Lipid composition of kidney from wild-type C57BL/6J mice (positive-mode lipidomics) (rows 1–365 of 730)

Kidneys from young adult male C57BL/6J mice were extracted and analysed by reversed-phase LC-MS/MS in positive ion mode, with lipids annotated by MS-DIAL 4. Positive mode is best suited to phosphatidylcholines, sphingomyelins, glycerolipids, cholesteryl esters and ubiquinones.

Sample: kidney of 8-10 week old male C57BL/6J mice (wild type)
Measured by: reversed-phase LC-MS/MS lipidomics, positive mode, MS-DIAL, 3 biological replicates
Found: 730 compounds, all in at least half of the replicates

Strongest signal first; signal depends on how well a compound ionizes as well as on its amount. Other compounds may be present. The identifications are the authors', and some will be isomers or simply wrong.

1. PC 16:0_22:6
2. PC 16:0_18:2
3. PC 16:0_16:0
4. PC O-38:6
5. TG 16:0_18:1_18:2
6. TG 18:1_18:1_18:2
7. TG 18:1_18:2_18:2
8. TG 16:0_18:2_18:2
9. PC 16:0_20:4
10. PC 16:0_18:1
11. TG 16:0_18:1_18:1
12. PC 18:0_18:2
13. TG 18:0_18:1_18:2
14. TG 16:0_16:0_18:2
15. PE 18:0_20:4
16. PC 18:0_20:4
17. TG 16:0_16:0_18:1
18. PC 18:0_22:6
19. TG 18:1_18:2_18:3
20. SM 18:1;O2/16:0
21. TG 18:1_20:1_18:2
22. TG 16:0_16:1_18:2
23. PC 18:1_18:2
24. SM 18:1;O2/24:0
25. LPC 16:0
26. TG 16:0_18:1_20:1
27. DG 18:1_18:2
28. PC 16:0_22:5
29. TG 16:0_18:0_18:1
30. TG 16:1_18:2_18:2
31. PC 18:2_22:6
32. TG 14:0_16:0_18:0
33. TG 14:0_16:0_18:2
34. PE 18:1_20:4
35. DG 16:0_18:2
36. PE 16:0_20:4
37. DG 18:2_18:2
38. TG 16:0_16:0_16:1
39. PE 16:0_22:6
40. PE 20:1_20:5
41. LPC 18:0
42. TG 18:1_18:1_20:1
43. PC 18:0_18:1
44. PC 16:0_20:5
45. DG 16:0_18:1
46. PC 18:2_18:2
47. TG 14:0_18:2_18:2
48. TG 20:1_18:2_18:2
49. PC O-40:7
50. PC O-40:9
51. PI 38:4
52. TG 16:0_18:2_22:6
53. PC 18:2_20:4
54. PC 18:1_22:6
55. PE P-16:0/20:4
56. PE 18:1_22:6
57. SM 18:2;O2/16:0
58. TG 16:0_16:0_18:0
59. PC 16:0_18:0
60. PE P-16:0/22:6
61. SM 18:1;O2/24:1
62. PS 18:0_20:4
63. TG 16:0_18:1_22:6
64. PC O-36:5
65. Cer 18:1;O2/24:0
66. Cer 18:2;O2/24:0
67. PE 18:0_18:2
68. PE P-18:1/22:6
69. DG 18:1_18:1
70. TG 18:1_22:1_18:2
71. PE P-18:0/22:6
72. SM 18:1;O2/22:0
73. TG 18:2_18:2_18:3
74. TG 16:0_16:0_22:6
75. TG 18:1_18:2_22:6
76. TG 17:0_18:1_18:2
77. PE 18:0_20:5
78. LPC 18:2
79. TG 18:0_18:1_20:1
80. DG 18:0_18:1
81. PC 18:0_20:3
82. TG 16:1_18:2_18:3
83. SM 18:2;O2/24:0
84. PC O-36:4
85. PC 17:0_22:6
86. DG 16:0_16:0
87. PI 40:6
88. PC O-32:0
89. PC 16:0_16:1
90. TG 16:0_18:0_20:1
91. PE 18:1_18:2
92. TG 14:0_16:1_18:2
93. SM 18:2;O2/24:1
94. TG 14:0_16:0_16:0
95. LPE 18:0
96. PC O-36:6
97. PE P-18:0/20:4
98. TG 16:0_18:0_20:3
99. TG 16:0_18:1_18:3
100. PC O-34:1
101. TG 16:0_17:0_18:2
102. TG 16:0_16:1_18:1
103. DG 18:0_18:2
104. LPC 22:6
105. TG 16:0_18:2_22:5
106. PS 18:0_18:1
107. TG 16:0_18:0_18:2
108. PE 16:0_18:2
109. PC 40:7
110. TG 18:1_18:3_22:6
111. PC 18:0_22:5
112. TG 16:0_17:0_18:1
113. DG 16:0_16:1
114. Sphingosine
115. TG 15:0_18:1_18:2
116. TG 22:1_18:2_18:2
117. DG 16:0_22:6
118. TG 17:0_18:0_18:2
119. PC 20:1_18:2
120. TG 18:0_18:2_22:6
121. TG 17:1_18:1_18:2
122. TG 14:0_16:0_16:1
123. PC O-38:5
124. PG 16:0_18:1
125. PE P-18:2/22:6
126. TG 19:0_18:1_18:2
127. TG 12:0_16:0_18:2
128. TG 16:0_22:6_22:6
129. PC O-39:2
130. PS 18:0_22:6
131. PC O-40:6
132. PE P-16:0/22:5
133. PC 40:6
134. LPC O-16:0
135. TG 18:1_18:1_22:1
136. PI 38:6
137. PI 38:3
138. DG 18:1_20:1
139. SM 18:1;O2/23:0
140. PE 18:1_20:5
141. TG 18:0_20:1_18:2
142. TG 16:0_18:0_18:0
143. PC 36:4
144. LPC 18:1
145. SM 42:1;O2
146. CL 36:4_36:4
147. PC 16:1_18:2
148. CoQ9
149. PE 18:2_22:6
150. SM 38:1;O2
151. PC 18:2_20:5
152. DG 20:1_18:2
153. PC 18:2_20:2
154. PC 38:6
155. PC O-37:6
156. PC 39:5
157. PE 16:0_18:1
158. PC O-34:3
159. PC O-34:2
160. PC O-38:7
161. PC 38:3
162. DG 16:1_18:2
163. CL 36:3_36:4
164. PI 38:5
165. TG 16:0_18:0_22:6
166. MG 18:1
167. PC 34:1
168. SM 18:2;O2/22:0
169. PS 16:0_20:4
170. TG 18:0_16:1_16:3
171. PS 18:0_18:2
172. DG 16:0_18:0
173. TG 18:1_19:1_18:2
174. PI 36:4
175. LPC 20:4
176. TG 14:0_18:2_18:3
177. LPE 20:4
178. Cer 18:1;O2/16:0
179. LPE 16:0
180. TG 16:1_18:2_22:6
181. SM 21:1;O2/15:0
182. PE 16:0_20:5
183. PC 15:0_16:0
184. TG 18:0_18:1_22:6
185. SM 42:2;O2
186. PS 16:0_22:6
187. SM 17:1;O2/16:0
188. PC 14:0_16:0
189. SM 34:0;O2
190. PC 22:6_22:6
191. Cer 18:2;O2/26:3
192. TG 15:1_18:1_18:2
193. CL 36:3_36:3
194. DG 18:2_22:6
195. TG 18:1_18:2_22:5
196. TG 16:0_18:1_22:4
197. PC 32:0
198. DG 22:1_18:2
199. TG 15:0_18:2_18:2
200. PC O-44:12
201. CE 18:2
202. PE P-16:0/20:5
203. SM 34:1;O2
204. PC O-37:7
205. LPE 18:1
206. PS 18:0_20:5
207. LPE 22:6
208. TG 18:2_22:6_22:6
209. DG 18:0_20:4
210. PC 17:0_18:2
211. DG 14:0_18:2
212. CE 20:4
213. PC 36:2
214. PC 36:5
215. PC 35:1
216. TG 18:1_17:2_18:2
217. PE 18:0_18:1
218. TG 18:0_18:1_19:1
219. TG 18:2_18:3_22:6
220. PC 34:2
221. PE P-16:0/18:1
222. PC 37:4
223. Cer 18:1;O2/22:0
224. TG 15:0_16:0_18:1
225. BMP 22:6_22:6
226. DG 18:1_22:6
227. Cer 18:1;O2/23:0
228. HexCer 18:1;O2/24:0
229. PC 16:0_17:0
230. PI 36:2
231. PC 38:4
232. PE P-16:0/18:2
233. PE 24:1_16:4
234. PC 33:0
235. TG 20:1_22:1_18:2
236. DG 20:0_18:1
237. TG 16:0_16:1_20:5
238. PC 33:1
239. TG 18:0_18:2_22:5
240. PC 40:5
241. TG 12:0_18:1_18:3
242. TG 21:0_18:1_18:2
243. PI 36:3
244. PC 14:0_18:2
245. TG 14:0_18:2_22:6
246. PC 37:6
247. DG 18:1_22:1
248. TG 18:1_18:2_18:4
249. PC 36:1
250. TG 18:1_18:3_18:4
251. PC O-36:7
252. SM 43:1;O2
253. TG 14:1_16:1_18:1
254. PI 34:0
255. TG 17:0_18:2_22:5
256. TG 16:0_22:5_22:6
257. TG 18:1_24:1_18:2
258. PE P-18:0/20:5
259. Cer 18:2;O2/16:0
260. DG 16:0_18:3
261. CE 22:6
262. PC 41:6
263. Cholesterol
264. TG 17:0_18:0_18:1
265. TG 18:0_22:1_18:2
266. CAR 16:0
267. DG O-16:0/22:6
268. TG 14:0_14:0_16:0
269. Hex2Cer 18:1;O2/16:0
270. CAR 18:1
271. PS 38:3
272. DG 14:0_16:0
273. TG 18:1_22:6_22:6
274. TG 15:0_16:1_18:2
275. PE P-18:1/20:5
276. PC 38:2
277. PE 17:0_20:4
278. TG 16:0_18:1_19:1
279. PE 18:0_20:3
280. LPE O-16:1
281. DG 16:0_22:5
282. PC 34:0
283. SM 34:2;O2
284. PC O-32:1
285. TG 19:0_18:2_22:6
286. PC 40:8
287. CAR 20:4
288. TG 10:0_16:0_18:2
289. SM 40:1;O2
290. PE 18:2_18:2
291. DG 16:0_20:4
292. SM 44:1;O2
293. PE P-18:1/18:2
294. PC 38:1
295. PI 34:2
296. PC 38:5
297. TG 19:1_18:2_22:6
298. PC O-42:11
299. DG 18:0_20:3
300. TG 16:0_17:0_22:6
301. CL 36:4_38:5
302. TG 17:1_18:1_22:6
303. TG 10:0_16:0_18:1
304. TG 8:0_16:0_16:1
305. TG 12:0_16:1_18:2
306. TG 18:0_18:1_22:1
307. PE 38:5
308. PE 16:1_22:6
309. TG 18:2_18:2_22:6
310. SM 18:2;O2/23:0
311. TG 16:0_17:1_22:6
312. DG 18:2_20:2
313. SM 42:1;O3
314. Cer 18:2;O2/24:1
315. PC O-44:1
316. PI 32:0
317. CAR 18:0
318. PE P-17:0/22:6
319. TG 18:1_18:2_16:4
320. DG 18:2_18:3
321. PC O-36:3
322. TG 14:0_18:2_20:5
323. SM 41:1;O2
324. CAR 18:2
325. CL 36:4_40:8
326. SM 40:0;O3
327. HexCer 18:0;O3/22:0;O
328. LPE O-18:1
329. PC 19:0_18:2
330. TG 8:0_16:1_18:2
331. DG 18:0_22:6
332. TG 15:1_16:1_18:2
333. PC 14:0_22:6
334. TG 17:1_18:2_22:6
335. PC 37:1
336. TG 15:0_16:0_18:0
337. TG 20:1_18:2_22:6
338. PC 42:7
339. SM 42:4;O2
340. CL 36:3_40:8
341. TG 12:0_16:0_18:1
342. PG 16:0_18:2
343. LPE 18:2
344. PE 38:4
345. TG 14:0_15:0_18:2
346. DG 18:2_22:5
347. CE 20:5
348. TG 18:1_18:2_24:2
349. TG 15:0_18:2_18:3
350. TG 18:1_21:1_18:2
351. TG 18:2_22:5_22:6
352. CL 36:3_38:4
353. DG 18:2_20:4
354. TG 8:0_16:0_18:2
355. PC 33:2
356. TG 16:0_18:2_18:4
357. TG 18:1_20:1_22:6
358. Cer 18:1;O2/26:3
359. TG 18:1_20:3_22:6
360. TG 18:1_20:1_22:5
361. PE P-18:0/18:2
362. TG 18:1_20:1_22:1
363. SM 42:0;O3
364. TG 16:0_20:0_20:1
365. SM 34:0;O3

Phosphatidylcholines such as PC 16:0_22:6 and triacylglycerols with 16:0, 18:1 and 18:2 chains lead the list. Coenzyme Q9, the main ubiquinone in mice, is detected, in keeping with the mitochondria-rich tubules. Low-ranked plant sterol esters probably reflect the chow diet.